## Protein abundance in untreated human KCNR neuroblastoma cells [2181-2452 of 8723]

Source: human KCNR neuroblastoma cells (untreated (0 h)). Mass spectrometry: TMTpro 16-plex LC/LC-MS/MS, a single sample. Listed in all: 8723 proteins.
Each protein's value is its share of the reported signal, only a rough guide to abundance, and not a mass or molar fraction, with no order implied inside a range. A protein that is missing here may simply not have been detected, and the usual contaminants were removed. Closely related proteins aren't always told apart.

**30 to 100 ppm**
gene	accession	description
ABCB6	Q9NP58	ATP-binding cassette sub-family B member 6
ABHD16A	O95870	Phosphatidylserine lipase ABHD16A
ABI1	Q8IZP0	Abl interactor 1
ABI1_27149782_472aa	ABI1_27149782_472aa	
ACOT9	Q9Y305	Acyl-coenzyme A thioesterase 9, mitochondrial
AFDN	P55196	Afadin
AGAP3	Q96P47	Arf-GAP with GTPase, ANK repeat and PH domain-containing protein 3
AKT1	P31749	RAC-alpha serine/threonine-protein kinase
APRT	P07741	Adenine phosphoribosyltransferase
ARL6IP5	O75915	PRA1 family protein 3
ARMC6	Q6NXE6	Armadillo repeat-containing protein 6
ARPC5L	Q9BPX5	Actin-related protein 2/3 complex subunit 5-like protein
ASAH1	Q13510	Acid ceramidase
ASCC1	Q8N9N2	Activating signal cointegrator 1 complex subunit 1
ATAD2	Q6PL18	ATPase family AAA domain-containing protein 2
ATAT1	Q5SQI0	Alpha-tubulin N-acetyltransferase 1
ATL1	Q8WXF7	Atlastin-1
ATP13A1	Q9HD20	Endoplasmic reticulum transmembrane helix translocase
ATP1B3	P54709	Sodium/potassium-transporting ATPase subunit beta-3
ATP2B1	P20020	Plasma membrane calcium-transporting ATPase 1
ATP2B3	Q16720	Plasma membrane calcium-transporting ATPase 3
ATP5ME	P56385	ATP synthase F(0) complex subunit e, mitochondrial
ATXN10	Q9UBB4	Ataxin-10
B3KUZ6	B3KUZ6	cDNA FLJ40980 fis, clone UTERU2014464, highly similar to ACID CERAMIDASE
B4DDH4	B4DDH4	cDNA FLJ58446, highly similar to Nicotinate-nucleotide pyrophosphorylase (carboxylating)
B4DXB9	B4DXB9	Seryl-tRNA synthetase
B7Z6H4	B7Z6H4	DNA-directed RNA polymerase subunit
BAG6	P46379	Large proline-rich protein BAG6
BCL7A	Q4VC05	B-cell CLL/lymphoma 7 protein family member A
BLM	P54132	RecQ-like DNA helicase BLM
BOD1L1	Q8NFC6	Biorientation of chromosomes in cell division protein 1-like 1
BRD1	O95696	Bromodomain-containing protein 1
C19orf53	Q9UNZ5	Leydig cell tumor 10 kDa protein homolog
CAMK2G	Q13555	Calcium/calmodulin-dependent protein kinase type II subunit gamma
CASC3	O15234	Protein CASC3
CBX3	Q13185	Chromobox protein homolog 3
CBX8	Q9HC52	Chromobox protein homolog 8
CCAR1	Q8IX12	Cell division cycle and apoptosis regulator protein 1
CCDC47	Q96A33	PAT complex subunit CCDC47
CCNL1	Q9UK58	Cyclin-L1
CDC27	P30260	Cell division cycle protein 27 homolog
CDK12	Q9NYV4	Cyclin-dependent kinase 12
CDK5RAP3	Q96JB5	CDK5 regulatory subunit-associated protein 3
CDK6	Q00534	Cyclin-dependent kinase 6
CDK9	P50750	Cyclin-dependent kinase 9
CHAF1B	Q13112	Chromatin assembly factor 1 subunit B
CHP1	Q99653	Calcineurin B homologous protein 1
CHTOP	Q9Y3Y2	Chromatin target of PRMT1 protein
CLINT1	Q14677	Clathrin interactor 1
CPT1A	P50416	Carnitine O-palmitoyltransferase 1, liver isoform
CRTAP	O75718	Cartilage-associated protein
CSTB	P04080	Cystatin-B
CSTF1	Q05048	Cleavage stimulation factor subunit 1
CTAGE6	Q86UF2	cTAGE family member 6
CTDSPL2	Q05D32	CTD small phosphatase-like protein 2
CUL5	Q93034	Cullin-5
CYB5A	P00167	Cytochrome b5
CYB5R1	Q9UHQ9	NADH-cytochrome b5 reductase 1
CYC1	P08574	Cytochrome c1, heme protein, mitochondrial
DBT	P11182	Lipoamide acyltransferase component of branched-chain alpha-keto acid dehydrogenase complex, mitochondrial
DCAKD	Q8WVC6	Dephospho-CoA kinase domain-containing protein
DDX47	Q9H0S4	Probable ATP-dependent RNA helicase DDX47
DDX55	Q8NHQ9	ATP-dependent RNA helicase DDX55
DHRS7	Q9Y394	Dehydrogenase/reductase SDR family member 7
DHX29	Q7Z478	ATP-dependent RNA helicase DHX29
DIS3L2	Q8IYB7	DIS3-like exonuclease 2
DNAJB11	Q9UBS4	DnaJ homolog subfamily B member 11
DNAJC2	Q99543	DnaJ homolog subfamily C member 2
DNTTIP2	Q5QJE6	Deoxynucleotidyltransferase terminal-interacting protein 2
DOCK6	Q96HP0	Dedicator of cytokinesis protein 6
DPF2	Q92785	Zinc finger protein ubi-d4
DYNLRB1	Q9NP97	Dynein light chain roadblock-type 1
E9PCH4	E9PCH4	Rap guanine nucleotide exchange factor 6
ECHS1	P30084	Enoyl-CoA hydratase, mitochondrial
ECPAS	Q5VYK3	Proteasome adapter and scaffold protein ECM29
EFCAB6	Q5THR3	EF-hand calcium-binding domain-containing protein 6
EIF1AY	O14602	Eukaryotic translation initiation factor 1A, Y-chromosomal
EIF2B1	Q14232	Translation initiation factor eIF2B subunit alpha
ERC1	Q8IUD2	ELKS/Rab6-interacting/CAST family member 1
ERH	P84090	Enhancer of rudimentary homolog
EXOC6	Q8TAG9	Exocyst complex component 6
FAM136A	Q96C01	Protein FAM136A
FANCD2	Q9BXW9	Fanconi anemia group D2 protein
FANCI	Q9NVI1	Fanconi anemia group I protein
FDPS	P14324	Farnesyl pyrophosphate synthase
FN3K	Q9H479	Fructosamine-3-kinase
FNBP4	Q8N3X1	Formin-binding protein 4
FSD1	Q9BTV5	Fibronectin type III and SPRY domain-containing protein 1
FUNDC2	Q9BWH2	FUN14 domain-containing protein 2
GAP43	P17677	Neuromodulin
GATB	O75879	Glutamyl-tRNA(Gln) amidotransferase subunit B, mitochondrial
GCC2	Q8IWJ2	GRIP and coiled-coil domain-containing protein 2
GCLC	P48506	Glutamate--cysteine ligase catalytic subunit
GEMIN5	Q8TEQ6	Gem-associated protein 5
GIT1	Q9Y2X7	ARF GTPase-activating protein GIT1
GNL3L	Q9NVN8	Guanine nucleotide-binding protein-like 3-like protein
GNPAT	O15228	Dihydroxyacetone phosphate acyltransferase
GOLGA2	Q08379	Golgin subfamily A member 2
GPATCH8	Q9UKJ3	G patch domain-containing protein 8
GPHN	Q9NQX3	Gephyrin
GSTA4	O15217	Glutathione S-transferase A4
GTF2E2	P29084	Transcription initiation factor IIE subunit beta
GTF2F2	P13984	General transcription factor IIF subunit 2
HDAC6	Q9UBN7	Protein deacetylase HDAC6
HSD17B7	P56937	3-keto-steroid reductase/17-beta-hydroxysteroid dehydrogenase 7
HSDL1	Q3SXM5	Inactive hydroxysteroid dehydrogenase-like protein 1
HSPBP1	Q9NZL4	Hsp70-binding protein 1
HTT	P42858	Huntingtin
IDE	P14735	Insulin-degrading enzyme
IDH3A	P50213	Isocitrate dehydrogenase [NAD] subunit alpha, mitochondrial
INF2	Q27J81	Inverted formin-2
INTS3	Q68E01	Integrator complex subunit 3
IRS2	Q9Y4H2	Insulin receptor substrate 2
ISYNA1	Q9NPH2	Inositol-3-phosphate synthase 1
ITPA	Q9BY32	Inosine triphosphate pyrophosphatase
ITPR1	Q14643	Inositol 1,4,5-trisphosphate-gated calcium channel ITPR1
JPT2	Q9H910	Jupiter microtubule associated homolog 2
KIAA1033	B7ZKT9	KIAA1033 protein
LAMTOR3	Q9UHA4	Ragulator complex protein LAMTOR3
LMAN2	Q12907	Vesicular integral-membrane protein VIP36
LOC127814297	U3KPZ7	RNA-binding protein 27
LYPLAL1	Q5VWZ2	Lysophospholipase-like protein 1
MAB21L1	Q13394	Putative nucleotidyltransferase MAB21L1
MAIP1	Q8WWC4	m-AAA protease-interacting protein 1, mitochondrial
MAP1A	P78559	Microtubule-associated protein 1A
MAP2K3	P46734	Dual specificity mitogen-activated protein kinase kinase 3
MB21D2	Q8IYB1	Nucleotidyltransferase MB21D2
MCCC2	Q9HCC0	Methylcrotonoyl-CoA carboxylase beta chain, mitochondrial
MCM3AP	O60318	Germinal-center associated nuclear protein
MED1	Q15648	Mediator of RNA polymerase II transcription subunit 1
MIA2	Q96PC5	Melanoma inhibitory activity protein 2
MMUT	P22033	Methylmalonyl-CoA mutase, mitochondrial
MORF4L1	Q9UBU8	Mortality factor 4-like protein 1
MPST	P25325	3-mercaptopyruvate sulfurtransferase
MRPL16	Q9NX20	Large ribosomal subunit protein uL16m
MRPS6	P82932	Small ribosomal subunit protein bS6m
MRTO4	Q9UKD2	mRNA turnover protein 4 homolog
MTF2	Q9Y483	Metal-response element-binding transcription factor 2
MTPN	P58546	Myotrophin
MYO1C	O00159	Unconventional myosin-Ic
NAPA	P54920	Alpha-soluble NSF attachment protein
NBEA	Q8NFP9	Neurobeachin
NCAPH	Q15003	Condensin complex subunit 2
NCOA5	Q9HCD5	Nuclear receptor coactivator 5
NDC80	O14777	Kinetochore protein NDC80 homolog
NDUFA9	Q16795	NADH dehydrogenase [ubiquinone] 1 alpha subcomplex subunit 9, mitochondrial
NDUFAF2	Q8N183	NADH dehydrogenase [ubiquinone] 1 alpha subcomplex assembly factor 2
NDUFS7	O75251	NADH dehydrogenase [ubiquinone] iron-sulfur protein 7, mitochondrial
NDUFV3	P56181	NADH dehydrogenase [ubiquinone] flavoprotein 3, mitochondrial
NFYC	Q13952	Nuclear transcription factor Y subunit gamma
NIP7	Q9Y221	60S ribosome subunit biogenesis protein NIP7 homolog
NIPBL	Q6KC79	Nipped-B-like protein
NUDT9	Q9BW91	ADP-ribose pyrophosphatase, mitochondrial
NUP155	O75694	Nuclear pore complex protein Nup155
NXF1	Q9UBU9	Nuclear RNA export factor 1
OSBPL8	Q9BZF1	Oxysterol-binding protein-related protein 8
OXA1L	Q2M1J6	Oxidase (Cytochrome c) assembly 1-like
PACS1	Q6VY07	Phosphofurin acidic cluster sorting protein 1
PAXX	Q9BUH6	Protein PAXX
PBDC1	Q9BVG4	Protein PBDC1
PCCA	P05165	Propionyl-CoA carboxylase alpha chain, mitochondrial
PCSK1N	Q9UHG2	ProSAAS
PDAP1	Q13442	28 kDa heat- and acid-stable phosphoprotein
PGAM4	Q8N0Y7	Probable phosphoglycerate mutase 4
PGLS	O95336	6-phosphogluconolactonase
PI4K2A	Q9BTU6	Phosphatidylinositol 4-kinase type 2-alpha
PIPSL	A2A3N6	Putative PIP5K1A and PSMD4-like protein
PNO1	Q9NRX1	RNA-binding protein PNO1
PODXL2	Q9NZ53	Podocalyxin-like protein 2
POGZ	Q7Z3K3	Pogo transposable element with ZNF domain
POLR2C	P19387	DNA-directed RNA polymerase II subunit RPB3
PPAT	Q06203	Amidophosphoribosyltransferase
PPM1L	Q5SGD2	Protein phosphatase 1L
PPP2R1B	P30154	Serine/threonine-protein phosphatase 2A 65 kDa regulatory subunit A beta isoform
PRIM1	P49642	DNA primase small subunit
PRKRA	O75569	Interferon-inducible double-stranded RNA-dependent protein kinase activator A
PSMB4	P28070	Proteasome subunit beta type-4
PSMD4	P55036	26S proteasome non-ATPase regulatory subunit 4
PSMD5	Q16401	26S proteasome non-ATPase regulatory subunit 5
PSMD7	P51665	26S proteasome non-ATPase regulatory subunit 7
PSMD9	O00233	26S proteasome non-ATPase regulatory subunit 9
PSPH	P78330	Phosphoserine phosphatase
PTPN1	P18031	Tyrosine-protein phosphatase non-receptor type 1
PTPN12	Q05209	Tyrosine-protein phosphatase non-receptor type 12
PUM1	Q14671	Pumilio homolog 1
PUS7	Q96PZ0	Pseudouridylate synthase 7 homolog
Q96K32	Q96K32	cDNA FLJ14824 fis, clone OVARC1000771, moderately similar to RAS-RELATED PROTEIN RAB-2
RAB21	Q9UL25	Ras-related protein Rab-21
RAB2B	Q8WUD1	Ras-related protein Rab-2B
RAB33A	Q14088	Ras-related protein Rab-33A
RAB5B	P61020	Ras-related protein Rab-5B
RABL3	Q5HYI8	Rab-like protein 3
RAD54L2	Q9Y4B4	Helicase ARIP4
RBM27	Q9P2N5	RNA-binding protein 27
RBM6	P78332	RNA-binding protein 6
RBM8A	Q9Y5S9	RNA-binding protein 8A
RBMS1	A0A0S2Z4B3	RNA binding motif single stranded interacting protein 1 isoform 2
RCC1	P18754	Regulator of chromosome condensation
RHEB	Q15382	GTP-binding protein Rheb
RIDA	P52758	2-iminobutanoate/2-iminopropanoate deaminase
RNF40	O75150	E3 ubiquitin-protein ligase BRE1B
RNMT	O43148	mRNA cap guanine-N(7) methyltransferase
RPS27L	Q71UM5	Ribosomal protein eS27-like
SAP30BP	Q9UHR5	SAP30-binding protein
SAR1B	Q9Y6B6	Small COPII coat GTPase SAR1B
SARS2	Q9NP81	Serine--tRNA ligase, mitochondrial
SBNO1	A3KN83	Protein strawberry notch homolog 1
SDHAF4	Q5VUM1	Succinate dehydrogenase assembly factor 4, mitochondrial
SEC23A	Q15436	Protein transport protein Sec23A
SEC62	Q99442	Translocation protein SEC62
SELENOF	O60613	Selenoprotein F
SEPHS1	P49903	Selenide, water dikinase 1
SEPTIN4	O43236	Septin-4
SETD3	Q86TU7	Actin-histidine N-methyltransferase
SF3B6	Q9Y3B4	Splicing factor 3B subunit 6
SFT2D2	O95562	Vesicle transport protein SFT2B
SGTB	Q96EQ0	Small glutamine-rich tetratricopeptide repeat-containing protein beta
SH3BGRL2	Q9UJC5	SH3 domain-binding glutamic acid-rich-like protein 2
SH3GLB2	Q9NR46	Endophilin-B2
SIRT1	Q96EB6	NAD-dependent protein deacetylase sirtuin-1
SLC25A10	Q9UBX3	Mitochondrial dicarboxylate carrier
SLC25A19	Q9HC21	Mitochondrial thiamine pyrophosphate carrier
SLC39A10	Q9ULF5	Zinc transporter ZIP10
SMS	P52788	Spermine synthase
SNAP25	P60880	Synaptosomal-associated protein 25
SNCB	Q16143	Beta-synuclein
SNRPE	P62304	Small nuclear ribonucleoprotein E
SNX5	Q6P5V6	SNX5 protein
SOX11	P35716	Transcription factor SOX-11
SPAG7	O75391	Sperm-associated antigen 7
SPTLC1	O15269	Serine palmitoyltransferase 1
SRFBP1	Q8NEF9	Serum response factor-binding protein 1
STEEP1	Q9H5V9	STING ER exit protein
SYAP1	Q96A49	Synapse-associated protein 1
TACO1	Q9BSH4	Translational activator of cytochrome c oxidase 1
TAF10	Q12962	Transcription initiation factor TFIID subunit 10
TAOK1	Q7L7X3	Serine/threonine-protein kinase TAO1
TBC1D4	O60343	TBC1 domain family member 4
TCAF1	Q9Y4C2	TRPM8 channel-associated factor 1
TLE3	H0YKT5	Transducin-like enhancer protein 3
TLK2	Q86UE8	Serine/threonine-protein kinase tousled-like 2
TMEM120A	Q9BXJ8	Transmembrane protein 120A
TMEM214	Q6NUQ4	Transmembrane protein 214
TOLLIP	Q9H0E2	Toll-interacting protein
TOMM5	Q8N4H5	Mitochondrial import receptor subunit TOM5 homolog
TOR1AIP1	Q5JTV8	Torsin-1A-interacting protein 1
TRRAP	Q9Y4A5	Transformation/transcription domain-associated protein
TRUB1	Q8WWH5	Pseudouridylate synthase TRUB1
TUBGCP2	Q9BSJ2	Gamma-tubulin complex component 2
TXNDC12	O95881	Thioredoxin domain-containing protein 12
UBA3	Q8TBC4	NEDD8-activating enzyme E1 catalytic subunit
UBA6	A0AVT1	Ubiquitin-like modifier-activating enzyme 6
UBE2H	P62256	Ubiquitin-conjugating enzyme E2 H
UBE2S	Q16763	Ubiquitin-conjugating enzyme E2 S
UBE3A	Q05086	Ubiquitin-protein ligase E3A
UBQLN1	Q9UMX0	Ubiquilin-1
USP22	Q9UPT9	Ubiquitin carboxyl-terminal hydrolase 22
UTP3	Q9NQZ2	Something about silencing protein 10
VASP	P50552	Vasodilator-stimulated phosphoprotein
VPS36	Q86VN1	Vacuolar protein-sorting-associated protein 36
WDR44	Q5JSH3	WD repeat-containing protein 44
WDR46	O15213	WD repeat-containing protein 46
WDR70	Q9NW82	WD repeat-containing protein 70
WDR75	Q8IWA0	WD repeat-containing protein 75
WNK2	Q9Y3S1	Serine/threonine-protein kinase WNK2
YY1	P25490	Transcriptional repressor protein YY1
ZC3H14	Q6PJT7	Zinc finger CCCH domain-containing protein 14
ZMYM2	Q9UBW7	Zinc finger MYM-type protein 2
ZNF318	Q5VUA4	Zinc finger protein 318
ZNF462	Q96JM2	Zinc finger protein 462
ZNF532	Q9HCE3	Zinc finger protein 532
ZW10	O43264	Centromere/kinetochore protein zw10 homolog